dcp2 mRNA decapping complex subunit 2, Schizosaccharomyces pombe

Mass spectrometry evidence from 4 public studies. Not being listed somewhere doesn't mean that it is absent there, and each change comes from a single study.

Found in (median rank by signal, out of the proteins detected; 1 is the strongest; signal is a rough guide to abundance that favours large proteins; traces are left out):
- cultured cells — no. 1500 of 3000 (2 studies, 1200 to 1700)

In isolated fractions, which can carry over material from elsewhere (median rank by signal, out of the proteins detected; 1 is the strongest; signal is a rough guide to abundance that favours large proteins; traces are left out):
- cultured cells, culture medium — no. 680 of 2800 (1 study)

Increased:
- phosphate-free medium for 4 h vs before starvation, in Schizosaccharomyces pombe whole-cell lysates: 1.3x
- phosphate-free medium for 8 h vs before starvation, in Schizosaccharomyces pombe whole-cell lysates: 1.6x
- phosphate-free medium for 12 h vs before starvation, in Schizosaccharomyces pombe whole-cell lysates: 1.6x
- phosphate-free medium for 24 h vs before starvation, in Schizosaccharomyces pombe whole-cell lysates: 1.6x

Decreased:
- phosphate starvation for 12 h vs phosphate-replete medium, in culture medium of Schizosaccharomyces pombe cells grown in defined synthetic medium for 12 h: 1.8x (n=3)